**Nutlin-3a versus DMSO in RFX7 knock-out human U2OS osteosarcoma cells**

U2OS osteosarcoma cells lacking the transcription factor RFX7, made by CRISPR/Cas9 and single-cell cloning, were treated for 24 h with 10 µM Nutlin-3a or with DMSO solvent. Nutlin-3a blocks MDM2 and so stabilises p53, which turns on its targets. In parental cells these targets include RFX7, which then induces a further set of genes. This comparison shows the p53 response when RFX7 is missing.

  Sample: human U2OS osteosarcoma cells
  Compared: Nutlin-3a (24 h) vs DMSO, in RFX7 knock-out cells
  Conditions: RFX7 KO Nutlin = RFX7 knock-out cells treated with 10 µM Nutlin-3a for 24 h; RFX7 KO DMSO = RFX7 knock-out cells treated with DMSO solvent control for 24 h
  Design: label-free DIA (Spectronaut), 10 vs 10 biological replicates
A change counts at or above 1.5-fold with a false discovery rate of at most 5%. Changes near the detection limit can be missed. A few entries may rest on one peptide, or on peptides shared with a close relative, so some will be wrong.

Of 5461 proteins tested, 138 were higher and 197 lower in “RFX7 KO Nutlin” than in “RFX7 KO DMSO”.

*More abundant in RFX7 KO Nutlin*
  CD82 CD82 antigen	8.8×, 10/10 agree
  CDKN1A Cyclin-dependent kinase inhibitor 1	4.3×, 10/10 agree
  SERPINB5 Serpin B5	4×, 10/10 agree
  TRIML2 Probable E3 ubiquitin-protein ligase TRIML2	3.3×, 10/10 agree
  EFNB1 Ephrin-B1	3.2×, 10/10 agree
  HMOX1 Heme oxygenase 1	3.1×, 10/10 agree
  FAS Tumor necrosis factor receptor superfamily member 6	3×, 10/10 agree
  DGKA Diacylglycerol kinase alpha	2.9×, 10/10 agree
  PSTPIP2 Proline-serine-threonine phosphatase-interacting protein 2	2.9×, 10/10 agree
  TP53 Cellular tumor antigen p53	2.9×, 9/10 agree
  ITGA2 Integrin alpha-2	2.9×, 10/10 agree
  SERPINE1 Plasminogen activator inhibitor 1	2.8×, 10/10 agree
  FTH1 Ferritin heavy chain	2.8×, 10/10 agree
  NADSYN1 Glutamine-dependent NAD(+) synthetase	2.6×, 10/10 agree
  SESN2 Sestrin-2	2.6×, 10/10 agree
  ORC6 Origin recognition complex subunit 6	2.5×, 10/10 agree
  FN1 Fibronectin	2.5×, 10/10 agree
  TIMP1 Metalloproteinase inhibitor 1	2.5×, 10/10 agree
  CAVIN2 Caveolae-associated protein 2	2.4×, 10/10 agree
  ALOX5 Polyunsaturated fatty acid 5-lipoxygenase	2.4×, 10/10 agree
  FTL Ferritin light chain	2.4×, 10/10 agree
  TM7SF3 Transmembrane 7 superfamily member 3	2.4×, 10/10 agree
  PARD6G Partitioning defective 6 homolog gamma	2.4×, 10/10 agree
  FAM111B Serine protease FAM111B	2.4×, 8/10 agree
  COL6A3 Collagen alpha-3(VI) chain	2.3×, 10/10 agree
  CMBL Carboxymethylenebutenolidase homolog	2.3×, 10/10 agree
  SDC4 Syndecan-4	2.3×, 10/10 agree
  GPC6 Glypican-6	2.3×, 10/10 agree
  CLSTN3 Calsyntenin-3	2.2×, 10/10 agree
  SLC9A1 Sodium/hydrogen exchanger 1	2.2×, 10/10 agree
  AMIGO2 Amphoterin-induced protein 2	2.2×, 10/10 agree
  TP53I3 Quinone oxidoreductase PIG3	2.1×, 10/10 agree
  APOBEC3C DNA dC->dU-editing enzyme APOBEC-3C	2.1×, 10/10 agree
  BCL2L1 Bcl-2-like protein 1	2.1×, 10/10 agree
  TBC1D2 TBC1 domain family member 2A	2.1×, 10/10 agree
  PHLDA3 Pleckstrin homology-like domain family A member 3	2.1×, 10/10 agree
  EPS8L2 Epidermal growth factor receptor kinase substrate 8-like protein 2	2.1×, 10/10 agree
  TNFRSF10B Tumor necrosis factor receptor superfamily member 10B	2.1×, 9/10 agree
  PTPRE Receptor-type tyrosine-protein phosphatase epsilon	2.1×, 10/10 agree
  FAM169A Soluble lamin-associated protein of 75 kDa	2.1×, 10/10 agree
  TMEM63B Mechanosensitive cation channel TMEM63B	2.1×, 10/10 agree
  CTSB Cathepsin B	2.1×, 10/10 agree
  HYDIN Hydrocephalus-inducing protein homolog	2.1×, 10/10 agree
  GRN Progranulin	2×, 10/10 agree
  GPC1 Glypican-1	2×, 10/10 agree
  BUB1 Mitotic checkpoint serine/threonine-protein kinase BUB1	2×, 9/10 agree
  RRM2B Ribonucleoside-diphosphate reductase subunit M2 B	2×, 10/10 agree
  TIGAR Fructose-2,6-bisphosphatase TIGAR	2×, 10/10 agree
  GLRX Glutaredoxin-1	2×, 10/10 agree
  HSPG2 Basement membrane-specific heparan sulfate proteoglycan core protein	2×, 10/10 agree
  CALCOCO1 Calcium-binding and coiled-coil domain-containing protein 1	2×, 9/10 agree
  NINJ1 Ninjurin-1	2×, 10/10 agree
  SLC7A5 Large neutral amino acids transporter small subunit 1	2×, 10/10 agree
  MDM2 E3 ubiquitin-protein ligase Mdm2	2×, 10/10 agree
  CSPG4 Chondroitin sulfate proteoglycan 4	2×, 10/10 agree
  LGALS7 Galectin-7	1.9×, 10/10 agree
  CCN2 CCN family member 2	1.9×, 10/10 agree
  ANXA4 Annexin A4	1.9×, 10/10 agree
  E2F4 Transcription factor E2F4	1.9×, 10/10 agree
  RIN1 Ras and Rab interactor 1	1.9×, 10/10 agree
  FHL2 Four and a half LIM domains protein 2	1.9×, 9/10 agree
  SQSTM1 Sequestosome-1	1.9×, 10/10 agree
  LRP1 Prolow-density lipoprotein receptor-related protein 1	1.9×, 10/10 agree
  GSN Gelsolin	1.9×, 10/10 agree
  RETSAT All-trans-retinol 13,14-reductase	1.9×, 10/10 agree
  FDXR NADPH:adrenodoxin oxidoreductase, mitochondrial	1.9×, 10/10 agree
  FGF1 Fibroblast growth factor 1	1.9×, 10/10 agree
  TTYH3 Protein tweety homolog 3	1.9×, 10/10 agree
  KLK6 Kallikrein-6	1.9×, 10/10 agree
  DUSP11 RNA/RNP complex-1-interacting phosphatase	1.9×, 10/10 agree
  PMEPA1 Protein TMEPAI	1.8×, 9/9 agree
  TBX3 T-box transcription factor TBX3	1.8×, 10/10 agree
  SERPINE2 Glia-derived nexin	1.8×, 10/10 agree
  INPP1 Inositol polyphosphate 1-phosphatase	1.8×, 10/10 agree
  COQ8A Atypical kinase COQ8A, mitochondrial	1.8×, 10/10 agree
  CCN1 CCN family member 1	1.8×, 10/10 agree
  NUCKS1 Nuclear ubiquitous casein and cyclin-dependent kinase substrate 1	1.8×, 10/10 agree
  CYP4F2/CYP4F3/CYP4F11/… Cytochrome P450 4F2	1.8×, 10/10 agree
  LAMB1 Laminin subunit beta-1	1.8×, 10/10 agree
  LRATD2 Protein LRATD2	1.8×, 10/10 agree
  LAMTOR3 Ragulator complex protein LAMTOR3	1.8×, 10/10 agree
  CST3 Cystatin-C	1.7×, 10/10 agree
  ODF2 Outer dense fiber protein 2	1.7×, 10/10 agree
  MCC Colorectal mutant cancer protein	1.7×, 10/10 agree
  ZFYVE1 Zinc finger FYVE domain-containing protein 1	1.7×, 10/10 agree
  TIMMDC1 Complex I assembly factor TIMMDC1, mitochondrial	1.7×, 10/10 agree
  APP Amyloid-beta precursor protein	1.7×, 10/10 agree
  LTBP2 Latent-transforming growth factor beta-binding protein 2	1.7×, 10/10 agree
  MLLT11 Protein AF1q	1.7×, 10/10 agree
  PLCD1 1-phosphatidylinositol 4,5-bisphosphate phosphodiesterase delta-1	1.7×, 10/10 agree
  STX6 Syntaxin-6	1.7×, 10/10 agree
  PSAP Prosaposin	1.7×, 10/10 agree
  COL6A1 Collagen alpha-1(VI) chain	1.7×, 10/10 agree
  LOXL4 Lysyl oxidase homolog 4	1.7×, 10/10 agree
  L1CAM Neural cell adhesion molecule L1	1.7×, 10/10 agree
  SCPEP1 Retinoid-inducible serine carboxypeptidase	1.6×, 10/10 agree
  DNAJB5 DnaJ homolog subfamily B member 5	1.6×, 10/10 agree
  PCYT1A Choline-phosphate cytidylyltransferase A	1.6×, 10/10 agree
  PLCD3 1-phosphatidylinositol 4,5-bisphosphate phosphodiesterase delta-3	1.6×, 10/10 agree
  SLC30A1 Proton-coupled zinc antiporter SLC30A1	1.6×, 10/10 agree
  HSPB8 Heat shock protein beta-8	1.6×, 10/10 agree
  LAMB3 Laminin subunit beta-3	1.6×, 10/10 agree
  SFN 14-3-3 protein sigma	1.6×, 9/10 agree
  MICALL1 MICAL-like protein 1	1.6×, 10/10 agree
  RIPK2 Receptor-interacting serine/threonine-protein kinase 2	1.6×, 10/10 agree
  MICAL2 [F-actin]-monooxygenase MICAL2	1.6×, 10/10 agree
  MVP Major vault protein	1.6×, 10/10 agree
  CDK14 Cyclin-dependent kinase 14	1.6×, 10/10 agree
  SEMA7A Semaphorin-7A	1.6×, 10/10 agree
  TMT1B Thiol S-methyltransferase TMT1B	1.6×, 10/10 agree
  FUCA1 Tissue alpha-L-fucosidase	1.6×, 10/10 agree
  OPTN Optineurin	1.6×, 10/10 agree
  TAP2 Antigen peptide transporter 2	1.6×, 10/10 agree
  DPYSL4 Dihydropyrimidinase-related protein 4	1.6×, 10/10 agree
  PGK1 Phosphoglycerate kinase 1	1.6×, 10/10 agree
  RIOK3 Serine/threonine-protein kinase RIO3	1.6×, 10/10 agree
  VPS13C Intermembrane lipid transfer protein VPS13C	1.6×, 10/10 agree
  CSNK1G1 Casein kinase I isoform gamma-1	1.6×, 10/10 agree
  TRIM22 E3 ubiquitin-protein ligase TRIM22	1.6×, 10/10 agree
  TEP1 Telomerase protein component 1	1.6×, 10/10 agree
  GABARAPL1 Gamma-aminobutyric acid receptor-associated protein-like 1	1.6×, 10/10 agree
  SDK2 Protein sidekick-2	1.6×, 10/10 agree
  ARVCF Splicing regulator ARVCF	1.6×, 10/10 agree
  MYO6 Unconventional myosin-VI	1.6×, 10/10 agree
  SLC2A3 Solute carrier family 2, facilitated glucose transporter member 3	1.6×, 10/10 agree
  SEZ6L2 Seizure 6-like protein 2	1.5×, 9/9 agree
  GALE UDP-glucose 4-epimerase	1.5×, 10/10 agree
  LIMA1 LIM domain and actin-binding protein 1	1.5×, 10/10 agree
  DNAJB2 DnaJ homolog subfamily B member 2	1.5×, 10/10 agree
  CYFIP2 Cytoplasmic FMR1-interacting protein 2	1.5×, 10/10 agree
  AGRN Agrin	1.5×, 10/10 agree
  SERPINB8 Serpin B8	1.5×, 10/10 agree
  S100A16 Protein S100-A16	1.5×, 10/10 agree
  TRIM3 Tripartite motif-containing protein 3	1.5×, 10/10 agree
  TRIAP1 TP53-regulated inhibitor of apoptosis 1	1.5×, 10/10 agree
  RBM38 RNA-binding protein 38	1.5×, 10/10 agree
  RND3 Rho-related GTP-binding protein RhoE	1.5×, 10/10 agree
  ITGA3 Integrin alpha-3	1.5×, 10/10 agree

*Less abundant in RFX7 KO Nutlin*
  CKAP2L Cytoskeleton-associated protein 2-like	29×, 4/4 agree
  GMNN Geminin	14×, 3/3 agree
  GTSE1 G2 and S phase-expressed protein 1	11×, 2/2 agree
  CDC20 Cell division cycle protein 20 homolog	11×, 9/9 agree
  UBE2C Ubiquitin-conjugating enzyme E2 C	11×, 6/6 agree
  PLK1 Serine/threonine-protein kinase PLK1	9.2×, 10/10 agree
  TPX2 Targeting protein for Xklp2	9.1×, 10/10 agree
  CDCA8 Borealin	8.7×, 9/9 agree
  UBE2T Ubiquitin-conjugating enzyme E2 T	8.1×, 9/9 agree
  USP1 Ubiquitin carboxyl-terminal hydrolase 1	7.8×, 6/6 agree
  PRC1 Protein regulator of cytokinesis 1	6.4×, 5/5 agree
  CDCA5 Sororin	6.1×, 5/5 agree
  ECT2 Protein ECT2	6.1×, 7/7 agree
  CCNB1 G2/mitotic-specific cyclin-B1	6.1×, 10/10 agree
  CCNA2 Cyclin-A2	6×, 10/10 agree
  RRM2 Ribonucleoside-diphosphate reductase subunit M2	6×, 10/10 agree
  TACC3 Transforming acidic coiled-coil-containing protein 3	5.9×, 10/10 agree
  RAD51AP1 RAD51-associated protein 1	5.9×, 8/8 agree
  PCLAF PCNA-associated factor	5.5×, 8/8 agree
  KIF20A Kinesin-like protein KIF20A	5.3×, 10/10 agree
  UBE2S Ubiquitin-conjugating enzyme E2 S	5×, 10/10 agree
  CKAP2 Cytoskeleton-associated protein 2	4.9×, 10/10 agree
  ZWINT Outer kinetochore KNL1 complex subunit ZWINT	4.9×, 10/10 agree
  KIF23 Kinesin-like protein KIF23	4.7×, 10/10 agree
  RNF216 E3 ubiquitin-protein ligase RNF216	4.6×, 8/10 agree
  NCAPG2 Condensin-2 complex subunit G2	4.6×, 10/10 agree
  TK1 Thymidine kinase, cytosolic	4.5×, 10/10 agree
  CDCA2 Cell division cycle-associated protein 2	4.5×, 5/5 agree
  TIPIN TIMELESS-interacting protein	4×, 10/10 agree
  NCAPD3 Condensin-2 complex subunit D3	4×, 10/10 agree
  PSRC1 Proline/serine-rich coiled-coil protein 1	3.8×, 9/9 agree
  TIMELESS Protein timeless homolog	3.7×, 10/10 agree
  TOP2A DNA topoisomerase 2-alpha	3.7×, 10/10 agree
  DHFR Dihydrofolate reductase	3.7×, 10/10 agree
  CKS2 Cyclin-dependent kinases regulatory subunit 2	3.7×, 10/10 agree
  KIF2C Kinesin-like protein KIF2C	3.3×, 10/10 agree
  MKI67 Proliferation marker protein Ki-67	3.1×, 10/10 agree
  RACGAP1 Rac GTPase-activating protein 1	3.1×, 10/10 agree
  CIT Citron Rho-interacting kinase	3×, 10/10 agree
  DLGAP5 Disks large-associated protein 5	2.9×, 10/10 agree
  CHEK1 Serine/threonine-protein kinase Chk1	2.9×, 10/10 agree
  HELLS Lymphoid-specific helicase	2.9×, 10/10 agree
  MIS18A Protein Mis18-alpha	2.9×, 10/10 agree
  KIF11 Kinesin-like protein KIF11	2.9×, 10/10 agree
  KIFC1 Kinesin-like protein KIFC1	2.9×, 9/10 agree
  NDC80 Kinetochore protein NDC80 homolog	2.9×, 10/10 agree
  KNSTRN Small kinetochore-associated protein	2.8×, 10/10 agree
  CHAF1B Chromatin assembly factor 1 subunit B	2.8×, 10/10 agree
  WDR62 WD repeat-containing protein 62	2.8×, 10/10 agree
  CHAF1A Chromatin assembly factor 1 subunit A	2.8×, 10/10 agree
  ATAD2 ATPase family AAA domain-containing protein 2	2.6×, 10/10 agree
  PRIM2 DNA primase large subunit	2.6×, 10/10 agree
  DIAPH3 Protein diaphanous homolog 3	2.5×, 10/10 agree
  UHRF1 E3 ubiquitin-protein ligase UHRF1	2.5×, 10/10 agree
  SPAG5 Sperm-associated antigen 5	2.5×, 10/10 agree
  SKP2 S-phase kinase-associated protein 2	2.5×, 5/6 agree
  PRIM1 DNA primase small subunit	2.5×, 10/10 agree
  CENPH Centromere protein H	2.4×, 10/10 agree
  TFAP4 Transcription factor AP-4	2.4×, 7/8 agree
  CDC45 Cell division control protein 45 homolog	2.4×, 10/10 agree
  GJA1 Gap junction alpha-1 protein	2.4×, 10/10 agree
  POLE4 DNA polymerase epsilon subunit 4	2.4×, 10/10 agree
  NUF2 Kinetochore protein Nuf2	2.4×, 10/10 agree
  MAZ Myc-associated zinc finger protein	2.4×, 10/10 agree
  CENPK Centromere protein K	2.4×, 10/10 agree
  ZNF503 Zinc finger protein 503	2.3×, 10/10 agree
  IQGAP3 Ras GTPase-activating-like protein IQGAP3	2.3×, 10/10 agree
  OIP5 Protein Mis18-beta	2.3×, 10/10 agree
  MASTL Serine/threonine-protein kinase greatwall	2.3×, 10/10 agree
  MIS18BP1 Mis18-binding protein 1	2.3×, 8/9 agree
  CASP2 Caspase-2	2.3×, 10/10 agree
  LIN9 Protein lin-9 homolog	2.3×, 10/10 agree
  KNL1 Outer kinetochore KNL1 complex subunit KNL1	2.3×, 8/9 agree
  FAM83D Protein FAM83D	2.2×, 9/10 agree
  POLA2 DNA polymerase alpha subunit B	2.2×, 10/10 agree
  KANK2 KN motif and ankyrin repeat domain-containing protein 2	2.2×, 10/10 agree
  CTSV Cathepsin L2	2.1×, 9/10 agree
  HAUS8 HAUS augmin-like complex subunit 8	2.1×, 10/10 agree
  POLE DNA polymerase epsilon catalytic subunit A	2.1×, 10/10 agree
  POLA1 DNA polymerase alpha catalytic subunit	2.1×, 10/10 agree
  ING5 Inhibitor of growth protein 5	2.1×, 10/10 agree
  GTF3C2 General transcription factor 3C polypeptide 2	2.1×, 10/10 agree
  CDK1 Cyclin-dependent kinase 1	2.1×, 10/10 agree
  LIN54 Protein lin-54 homolog	2.1×, 10/10 agree
  CEP350 Centrosome-associated protein 350	2.1×, 9/9 agree
  HAUS1 HAUS augmin-like complex subunit 1	2.1×, 10/10 agree
  KPNA2 Importin subunit alpha-1	2×, 10/10 agree
  RIF1 Telomere-associated protein RIF1	2×, 10/10 agree
  NSD2 Histone-lysine N-methyltransferase NSD2	2×, 10/10 agree
  ID1 DNA-binding protein inhibitor ID-1	2×, 10/10 agree
  GINS4 DNA replication complex GINS protein SLD5	2×, 10/10 agree
  KIF4A Chromosome-associated kinesin KIF4A	2×, 10/10 agree
  CENPU Centromere protein U	2×, 9/9 agree
  CENPI Centromere protein I	1.9×, 10/10 agree
  CDC25C M-phase inducer phosphatase 3	1.9×, 10/10 agree
  MAD2L1 Mitotic spindle assembly checkpoint protein MAD2A	1.9×, 10/10 agree
  CDK6 Cyclin-dependent kinase 6	1.9×, 10/10 agree
  WRAP53 Telomerase Cajal body protein 1	1.9×, 10/10 agree
  MTUS1 Microtubule-associated tumor suppressor 1	1.9×, 8/10 agree
  PARP2 Poly [ADP-ribose] polymerase 2	1.9×, 10/10 agree
  RECQL4 ATP-dependent DNA helicase Q4	1.9×, 10/10 agree
  POLE2 DNA polymerase epsilon subunit 2	1.9×, 10/10 agree
  RMI1 RecQ-mediated genome instability protein 1	1.9×, 8/9 agree
  WDHD1 WD repeat and HMG-box DNA-binding protein 1	1.9×, 10/10 agree
  SKA3 Spindle and kinetochore-associated protein 3	1.9×, 8/10 agree
  FAM111A Serine protease FAM111A	1.9×, 10/10 agree
  REEP4 Receptor expression-enhancing protein 4	1.9×, 10/10 agree
  RAD18 E3 ubiquitin-protein ligase RAD18	1.8×, 10/10 agree
  FIGNL1 Fidgetin-like protein 1	1.8×, 9/10 agree
  DNMT1 DNA (cytosine-5)-methyltransferase 1	1.8×, 10/10 agree
  SFR1 Swi5-dependent recombination DNA repair protein 1 homolog	1.8×, 10/10 agree
  SMCHD1 Structural maintenance of chromosomes flexible hinge domain-containing protein 1	1.8×, 10/10 agree
  RB1 Retinoblastoma-associated protein	1.8×, 10/10 agree
  KIF14 Kinesin-like protein KIF14	1.8×, 10/10 agree
  C1orf198 Uncharacterized protein C1orf198	1.8×, 10/10 agree
  ZNF608 Zinc finger protein 608	1.8×, 10/10 agree
  SSBP3 Single-stranded DNA-binding protein 3	1.8×, 10/10 agree
  UGT8 2-hydroxyacylsphingosine 1-beta-galactosyltransferase	1.8×, 10/10 agree
  H1-1 Histone H1.1	1.8×, 10/10 agree
  PBK Lymphokine-activated killer T-cell-originated protein kinase	1.8×, 10/10 agree
  SKA1 SKA complex subunit 1	1.8×, 10/10 agree
  SPA17 Sperm surface protein Sp17	1.8×, 9/10 agree
  GINS2 DNA replication complex GINS protein PSF2	1.7×, 10/10 agree
  CHCHD2 Coiled-coil-helix-coiled-coil-helix domain-containing protein 2	1.7×, 10/10 agree
  C9orf40 Uncharacterized protein C9orf40	1.7×, 8/9 agree
  BUB1B Mitotic checkpoint serine/threonine-protein kinase BUB1 beta	1.7×, 10/10 agree
  H1-10 Histone H1.10	1.7×, 8/10 agree
  ATF7IP Activating transcription factor 7-interacting protein 1	1.7×, 10/10 agree
  HMGB2 High mobility group protein B2	1.7×, 10/10 agree
  CIP2A Protein CIP2A	1.7×, 10/10 agree
  GINS3 DNA replication complex GINS protein PSF3	1.7×, 10/10 agree
  QSER1 Glutamine and serine-rich protein 1	1.7×, 10/10 agree
  SPIN1 Spindlin-1	1.7×, 10/10 agree
  NFIB Nuclear factor 1 B-type	1.7×, 10/10 agree
  DSCC1 Sister chromatid cohesion protein DCC1	1.7×, 10/10 agree
  CDK2 Cyclin-dependent kinase 2	1.7×, 10/10 agree
  SPC24 Kinetochore protein Spc24	1.7×, 10/10 agree
  USP22 Ubiquitin carboxyl-terminal hydrolase 22	1.7×, 10/10 agree
  POLD3 DNA polymerase delta subunit 3	1.7×, 10/10 agree
  ERF ETS domain-containing transcription factor ERF	1.7×, 10/10 agree
  MCMBP Mini-chromosome maintenance complex-binding protein	1.7×, 10/10 agree
  ZMYM1 Zinc finger MYM-type protein 1	1.7×, 10/10 agree
  HIRIP3 HIRA-interacting protein 3	1.7×, 10/10 agree
  KIF15 Kinesin-like protein KIF15	1.7×, 10/10 agree
  SIX4 Homeobox protein SIX4	1.6×, 10/10 agree
  PIAS1 E3 SUMO-protein ligase PIAS1	1.6×, 9/9 agree
  ATF2 Cyclic AMP-dependent transcription factor ATF-2	1.6×, 10/10 agree
  ELAVL2 ELAV-like protein 2	1.6×, 9/9 agree
  ERCC6L DNA excision repair protein ERCC-6-like	1.6×, 10/10 agree
  DGCR8 Microprocessor complex subunit DGCR8	1.6×, 10/10 agree
  POLD1 DNA polymerase delta catalytic subunit	1.6×, 10/10 agree
  CEP135 Centrosomal protein of 135 kDa	1.6×, 10/10 agree
  CWF19L2 CWF19-like protein 2	1.6×, 9/9 agree
  FANCD2 Fanconi anemia group D2 protein	1.6×, 10/10 agree
  SALL2 Sal-like protein 2	1.6×, 10/10 agree
  MCM7 DNA replication licensing factor MCM7	1.6×, 10/10 agree
  FANCI Fanconi anemia group I protein	1.6×, 10/10 agree
  CASP7 Caspase-7	1.6×, 10/10 agree
  CKS1B Cyclin-dependent kinases regulatory subunit 1	1.6×, 10/10 agree
  VPS72 Vacuolar protein sorting-associated protein 72 homolog	1.6×, 9/10 agree
  SMC3 Structural maintenance of chromosomes protein 3	1.6×, 10/10 agree
  BCL2L12 Bcl-2-like protein 12	1.6×, 9/9 agree
  POLE3 DNA polymerase epsilon subunit 3	1.6×, 10/10 agree
  WRN Bifunctional 3'-5' exonuclease/ATP-dependent helicase WRN	1.6×, 10/10 agree
  TNRC18 Trinucleotide repeat-containing gene 18 protein	1.6×, 10/10 agree
  NCAPD2 Condensin complex subunit 1	1.6×, 10/10 agree
  ZNF532 Zinc finger protein 532	1.6×, 10/10 agree
  MRFAP1 MORF4 family-associated protein 1	1.6×, 10/10 agree
  CGAS Cyclic GMP-AMP synthase	1.6×, 10/10 agree
  HSD17B11 Estradiol 17-beta-dehydrogenase 11	1.6×, 10/10 agree
  IRS1 Insulin receptor substrate 1	1.6×, 10/10 agree
  RFC1 Replication factor C subunit 1	1.6×, 10/10 agree
  ZNF217 Zinc finger protein 217	1.6×, 10/10 agree
  BAZ1B Tyrosine-protein kinase BAZ1B	1.6×, 10/10 agree
  BMI1 Polycomb complex protein BMI-1	1.5×, 10/10 agree
  CBX2 Chromobox protein homolog 2	1.5×, 10/10 agree
  CENPC Centromere protein C	1.5×, 9/10 agree
  RFC2 Replication factor C subunit 2	1.5×, 10/10 agree
  CBX1 Chromobox protein homolog 1	1.5×, 10/10 agree
  PHC3 Polyhomeotic-like protein 3	1.5×, 9/10 agree
  SDC2 Syndecan-2	1.5×, 9/10 agree
  CBX8 Chromobox protein homolog 8	1.5×, 10/10 agree
  TMBIM6 Bax inhibitor 1	1.5×, 10/10 agree
  ZNF106 Zinc finger protein 106	1.5×, 9/10 agree
  CHTF18 Chromosome transmission fidelity protein 18 homolog	1.5×, 10/10 agree
  RRM1 Ribonucleoside-diphosphate reductase large subunit	1.5×, 10/10 agree
  CACNB3 Voltage-dependent L-type calcium channel subunit beta-3	1.5×, 10/10 agree
  YY1 Transcriptional repressor protein YY1	1.5×, 10/10 agree
  MCM2 DNA replication licensing factor MCM2	1.5×, 10/10 agree
  FAM177A1 Protein FAM177A1	1.5×, 10/10 agree
  POLD2 DNA polymerase delta subunit 2	1.5×, 10/10 agree
  TLE3 Transducin-like enhancer protein 3	1.5×, 10/10 agree
  TOR1B Torsin-1B	1.5×, 9/10 agree
  RNASEH2B Ribonuclease H2 subunit B	1.5×, 10/10 agree
  USP28 Ubiquitin carboxyl-terminal hydrolase 28	1.5×, 10/10 agree
  RFC4 Replication factor C subunit 4	1.5×, 10/10 agree
  ZNF24 Zinc finger protein 24	1.5×, 10/10 agree

p53 itself and its direct target p21 (CDKN1A) rise, together with other p53 targets such as CD82, FAS, SESN2, TRIML2 and SERPINB5. Mitotic and S-phase proteins such as PLK1, CCNB1, CCNA2, CDC20, TPX2 and GMNN drop, reflecting cell-cycle arrest. The knock-out is a single clonal line.